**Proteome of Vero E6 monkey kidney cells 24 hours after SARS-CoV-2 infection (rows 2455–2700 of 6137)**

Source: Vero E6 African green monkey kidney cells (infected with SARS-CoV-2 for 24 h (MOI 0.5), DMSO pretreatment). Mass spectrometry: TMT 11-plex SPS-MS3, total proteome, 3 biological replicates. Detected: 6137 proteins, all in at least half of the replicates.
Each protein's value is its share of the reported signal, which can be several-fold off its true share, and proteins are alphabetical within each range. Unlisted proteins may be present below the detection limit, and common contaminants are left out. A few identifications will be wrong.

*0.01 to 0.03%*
* DNA polymerase delta subunit 3 (A0A0D9QVH0)
* Protein SDA1 (A0A0D9QXA0)
* small monomeric GTPase (A0A0D9R7C5)
* Ig-like domain-containing protein (A0A0D9R7U3)
* Ig-like domain-containing protein (A0A0D9R800)
* Sperm-associated antigen 7 (A0A0D9RE86)
* C3H1-type domain-containing protein (A0A0D9RPI5)
* Splicing regulatory glutamine/lysine-rich protein 1 (A0A0D9RTP6)
* CID domain-containing protein (A0A0D9RZR2)
* Ig-like domain-containing protein (A0A0D9S0C0)
* Actin, cytoplasmic 1 (A0A0D9S9M0)
* Nefa_Nip30_N domain-containing protein (A0A0D9SDK2)
* EF-hand domain-containing protein (A0A0D9SDP0)
* Abl interactor 2 (ABI2)
* M20_dimer domain-containing protein (ACY1)
* ADP-ribosylhydrolase like 2 (ADPRHL2)
* Activated leukocyte cell adhesion molecule (ALCAM)
* AMP deaminase (AMPD2)
* Anoctamin (ANO10)
* ADP ribosylation factor GTPase activating protein 3 (ARFGAP3)
* Rho GTPase activating protein 10 (ARHGAP10)
* Rho GTPase activating protein 17 (ARHGAP17)
* Rho guanine nucleotide exchange factor 40 (ARHGEF40)
* ADP ribosylation factor like GTPase 1 (ARL1)
* ADP ribosylation factor like GTPase 2 binding protein (ARL2BP)
* ADP ribosylation factor like GTPase 8B (ARL8B)
* Armadillo repeat containing 6 (ARMC6)
* ATP synthase membrane subunit e (ATP5ME)
* ATP synthase mitochondrial F1 complex assembly factor 1 (ATPAF1)
* Barrier to autointegration factor 1 (BANF1)
* BRCA1 associated RING domain 1 (BARD1)
* Bromodomain adjacent to zinc finger domain 1A (BAZ1A)
* Chromosome 17 open reading frame 49 (C17orf49)
* Chromosome 1 open reading frame 35 (C1orf35)
* Complement C3 (C3)
* Chromosome 7 open reading frame 25 (C7orf25)
* Cullin associated and neddylation dissociated 2 (putative) (CAND2)
* Adenylyl cyclase-associated protein (CAP2)
* Capping actin protein, gelsolin like (CAPG)
* Catalase (CAT)
* Core-binding factor subunit beta (CBFB)
* Chromobox 8 (CBX8)
* Coiled-coil domain containing 6 (CCDC6)
* Coiled-coil domain containing 88A (CCDC88A)
* Cyclin dependent kinase 6 (CDK6)
* Ceramide transporter 1 (CERT1)
* Coiled-coil-helix-coiled-coil-helix domain containing 1 (CHCHD1)
* Charged multivesicular body protein 2A (CHMP2A)
* Charged multivesicular body protein 7 (CHMP7)
* Cytoplasmic linker associated protein 1 (CLASP1)
* CLPTM1 regulator of GABA type A receptor forward trafficking (CLPTM1)
* Clathrin light chain A (CLTA)
* C-X9-C motif containing 4 (CMC4)
* CCR4-NOT transcription complex subunit 9 (CNOT9)
* Cytochrome c oxidase assembly factor 5 (COA5)
* Cytochrome c oxidase subunit 2 (COII)
* COMM domain containing 9 (COMMD9)
* Cytochrome c oxidase subunit 7A2 (COX7A2)
* Protein kinase domain-containing protein (CSNK1E)
* Carboxypeptidase (CTSA)
* Aspartyl-tRNA synthetase 2, mitochondrial (DARS2)
* Dynactin subunit 5 (DCTN5)
* DCN1-like protein (DCUN1D5)
* RNA helicase (DDX18)
* DEAD-box helicase 24 (DDX24)
* DExD-box helicase 39A (DDX39A)
* DEAD-box helicase 41 (DDX41)
* 2,4-dienoyl-CoA reductase 2 (DECR2)
* Dihydrofolate reductase (DHFR)
* Dihydroorotate dehydrogenase (quinone), mitochondrial (DHODH)
* DLG associated protein 5 (DLGAP5)
* Dihydrolipoamide S-succinyltransferase (DLST)
* Dynein axonemal assembly factor 5 (DNAAF5)
* DnaJ heat shock protein family (Hsp40) member C17 (DNAJC17)
* DnaJ heat shock protein family (Hsp40) member C21 (DNAJC21)
* Deltex E3 ubiquitin ligase 3L (DTX3L)
* E2F associated phosphoprotein (EAPP)
* Ephrin B1 (EFNB1)
* Elongator acetyltransferase complex subunit 4 (ELP4)
* ER membrane protein complex subunit 8 (EMC8)
* Ependymin related 1 (EPDR1)
* Endoplasmic reticulum metallopeptidase 1 (ERMP1)
* Exocyst complex component 1 (EXOC1)
* Fas associated factor family member 2 (FAF2)
* Family with sequence similarity 91 member A1 (FAM91A1)
* FAST kinase domains 2 (FASTKD2)
* Fibrillarin (FBL)
* Fibronectin leucine rich transmembrane protein 3 (FLRT3)
* Formin binding protein 4 (FNBP4)
* FSHD region gene 1 (FRG1)
* G3BP stress granule assembly factor 1 (G3BP1)
* GATA zinc finger domain containing 2B (GATAD2B)
* Golgi brefeldin A resistant guanine nucleotide exchange factor 1 (GBF1)
* Glutaryl-CoA dehydrogenase (GCDH)
* GDP-mannose pyrophosphorylase A (GMPPA)
* Glucosamine-6-phosphate isomerase (GNPDA2)
* Glutathione peroxidase (GPX8)
* GRIP1 associated protein 1 (GRIPAP1)
* G-rich RNA sequence binding factor 1 (GRSF1)
* Glutamate rich WD repeat containing 1 (GRWD1)
* Glutathione S-transferase zeta 1 (GSTZ1)
* General transcription factor IIIC subunit 3 (GTF3C3)
* GTP binding protein 1 (GTPBP1)
* Core histone macro-H2A (H2AFY)
* Hypoxia inducible factor 1 subunit alpha inhibitor (HIF1AN)
* Heterogeneous nuclear ribonucleoprotein H3 (HNRNPH3)
* Heterogeneous nuclear ribonucleoprotein U like 1 (HNRNPUL1)
* Heat shock transcription factor 1 (HSF1)
* Heat shock protein family A (Hsp70) member 2 (HSPA2)
* HSPA (Hsp70) binding protein 1 (HSPBP1)
* Interferon gamma inducible protein 16 (IFI16)
* Insulin like growth factor binding protein 3 (IGFBP3)
* IQ motif containing GTPase activating protein 2 (IQGAP2)
* Interacts with SUPT6H, CTD assembly factor 1 (IWS1)
* Junctional adhesion molecule 3 (JAM3)
* Histone acetyltransferase (KAT7)
* Kinesin family member 20B (KIF20B)
* Kinesin-like protein (KIF2C)
* La ribonucleoprotein domain family member 4 (LARP4)
* Leucine zipper and EF-hand containing transmembrane protein 1 (LETM1)
* Leucine rich repeat containing 41 (LRRC41)
* LUC7 like 3 pre-mRNA splicing factor (LUC7L3)
* Mitotic arrest deficient 1 like 1 (MAD1L1)
* Microtubule-associated protein (MAPT)
* Non-specific serine/threonine protein kinase (MARK2)
* Mediator of cell motility 1 (MEMO1)
* Methyltransferase like 7A (METTL7A)
* Methyltransferase like 7B (METTL7B)
* Microsomal glutathione S-transferase 1 (MGST1)
* Microsomal glutathione S-transferase 3 (MGST3)
* MTOR associated protein, LST8 homolog (MLST8)
* Mitochondrial ribosomal protein L10 (MRPL10)
* Mitochondrial ribosomal protein L12 (MRPL12)
* Mitochondrial ribosomal protein L53 (MRPL53)
* Methylenetetrahydrofolate dehydrogenase (NADP+ dependent) 1 like (MTHFD1L)
* Myosin ID (MYO1D)
* Asparaginyl-tRNA synthetase 2, mitochondrial (NARS2)
* Neuroblastoma amplified sequence (NBAS)
* Neurochondrin (NCDN)
* NADH dehydrogenase [ubiquinone] 1 alpha subcomplex subunit 6 (NDUFA6)
* NIMA related kinase 9 (NEK9)
* Nuclear factor related to kappaB binding protein (NFRKB)
* NFKB repressing factor (NKRF)
* N-ribosyldihydronicotinamide:quinone reductase 2 (NQO2)
* N-terminal Xaa-Pro-Lys N-methyltransferase 1 (NTMT1)
* NUMB endocytic adaptor protein (NUMB)
* Odr-4 GPCR localization factor homolog (ODR4)
* 2-oxoglutarate and iron dependent oxygenase domain containing 1 (OGFOD1)
* Opioid growth factor receptor (OGFR)
* O-linked N-acetylglucosamine (GlcNAc) transferase (OGT)
* 3-oxoacyl-[acyl-carrier-protein] synthase, mitochondrial (OXSM)
* Par-6 family cell polarity regulator beta (PARD6B)
* Programmed cell death 10 (PDCD10)
* Pyruvate dehydrogenase phosphatase regulatory subunit (PDPR)
* P53 and DNA damage regulated 1 (PDRG1)
* PDZ domain containing 8 (PDZD8)
* Pleckstrin homology domain interacting protein (PHIP)
* Protein kinase N1 (PKN1)
* 1-phosphatidylinositol 4,5-bisphosphate phosphodiesterase (PLCB4)
* Pleckstrin homology domain containing A6 (PLEKHA6)
* Phosphomevalonate kinase (PMVK)
* Peptidylprolyl isomerase G (PPIG)
* Protein phosphatase 1 regulatory subunit 21 (PPP1R21)
* Protein phosphatase 2 scaffold subunit Abeta (PPP2R1B)
* DNA primase large subunit (PRIM2)
* Protein kinase cAMP-activated catalytic subunit beta (PRKACB)
* Protein arginine N-methyltransferase (PRMT7)
* Prospero homeobox 1 (PROX1)
* Pre-mRNA processing factor 38B (PRPF38B)
* Proteasome subunit alpha type (PSMA4)
* Proteasome activator subunit 3 (PSME3)
* Protein tyrosine phosphatase receptor type A (PTPRA)
* Pseudouridine synthase 1 (PUS1)
* Pyrroline-5-carboxylate reductase (PYCR2)
* Pygopus family PHD finger 2 (PYGO2)
* QKI, KH domain containing RNA binding (QKI)
* RAB11 family interacting protein 5 (RAB11FIP5)
* RAB3D, member RAS oncogene family (RAB3D)
* RAB3A interacting protein (RAB3IP)
* Rab9 effector protein with kelch motifs (RABEPK)
* RAN binding protein 6 (RANBP6)
* RELA proto-oncogene, NF-kB subunit (RELA)
* Ras homolog family member A (RHOA)
* Rhophilin Rho GTPase binding protein 2 (RHPN2)
* Rho-associated protein kinase (ROCK1)
* Ribosomal protein S6 kinase (RPS6KA1)
* SAM and HD domain containing deoxynucleoside triphosphate triphosphohydrolase 1 (SAMHD1)
* AA_TRNA_LIGASE_II domain-containing protein (SARS2)
* Stromal cell derived factor 2 (SDF2)
* Stromal cell derived factor 4 (SDF4)
* SEC14 like lipid binding 2 (SEC14L2)
* SEC22 homolog B, vesicle trafficking protein (gene/pseudogene) (SEC22B)
* Protein transport protein SEC23 (SEC23A)
* Serpin family B member 8 (SERPINB8)
* SRA stem-loop interacting RNA binding protein (SLIRP)
* Small ArfGAP 1 (SMAP1)
* Uncharacterized protein (SMARCAD1)
* Sorting nexin 8 (SNX8)
* Sorbin and SH3 domain containing 1 (SORBS1)
* Signal recognition particle 54 kDa protein (SRP54)
* Syntaxin 5 (STX5)
* Small VCP interacting protein (SVIP)
* Synemin (SYNM)
* Phosphatidate cytidylyltransferase, mitochondrial (TAMM41)
* TAP binding protein (TAPBP)
* TBC1 domain family member 2B (TBC1D2B)
* TBC1 domain family member 5 (TBC1D5)
* Transducin beta like 2 (TBL2)
* TRPM8 channel associated factor 1 (TCAF1)
* Transcription elongation regulator 1 (TCERG1)
* Tudor and KH domain containing (TDRKH)
* Thrombospondin 1 (THBS1)
* TIA1 cytotoxic granule associated RNA binding protein (TIA1)
* Mitochondrial import inner membrane translocase subunit TIM23 (TIMM23)
* Triokinase and FMN cyclase (TKFC)
* Transmembrane 9 superfamily member (TM9SF4)
* Transmembrane protein 209 (TMEM209)
* Transmembrane protein 214 (TMEM214)
* Target of myb1 like 2 membrane trafficking protein (TOM1L2)
* Tripartite motif containing 32 (TRIM32)
* tRNA methyltransferase 11 homolog (TRMT11)
* tRNA (guanine(37)-N1)-methyltransferase (TRMT5)
* Ubiquitin conjugating enzyme E2 O (UBE2O)
* Ubiquitination factor E4A (UBE4A)
* Ubiquitination factor E4B (UBE4B)
* Ubiquitin like domain containing CTD phosphatase 1 (UBLCP1)
* UBX domain protein 7 (UBXN7)
* Unc-119 lipid binding chaperone B (UNC119B)
* Unk zinc finger (UNK)
* UTP18 small subunit processome component (UTP18)
* VAMP associated protein B and C (VAPB)
* Vasodilator stimulated phosphoprotein (VASP)
* VPS52 subunit of GARP complex (VPS52)
* VPS53 subunit of GARP complex (VPS53)
* WD repeat domain 44 (WDR44)
* WT1 associated protein (WTAP)
* WW and C2 domain containing 2 (WWC2)
* Exportin 4 (XPO4)
* Tyrosine 3-monooxygenase/tryptophan 5-monooxygenase activation protein theta (YWHAQ)
* Zinc finger and BTB domain containing 8 opposite strand (ZBTB8OS)
* Zinc finger MIZ-type containing 1 (ZMIZ1)
* CAAX prenyl protease (ZMPSTE24)
* Zinc finger MYM-type containing 3 (ZMYM3)
* Zinc finger MYND-type containing 8 (ZMYND8)
* Zinc finger protein 622 (ZNF622)
* Zw10 kinetochore protein (ZW10)